== Cst13 Cystatin-13, Mus musculus [Q80ZN5] ==

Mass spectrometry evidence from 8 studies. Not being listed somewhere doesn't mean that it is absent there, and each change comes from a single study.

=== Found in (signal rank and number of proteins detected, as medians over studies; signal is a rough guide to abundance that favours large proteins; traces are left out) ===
- round spermatids [rank 960 of 5200 (1 study)]
- testis [rank 1900 of 5900 (3 studies, 1700 to 4100)]
- sperm [rank 1700 of 4200 (3 studies, 690 to 2600)]

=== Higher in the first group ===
- round spermatids vs late diplotene spermatocytes [sorted male germ cells from mouse testis]: 14× (n=3)

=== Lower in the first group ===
- early pachytene vs zygotene spermatocytes [sorted male germ cells from mouse testis]: 2.2× (n=3)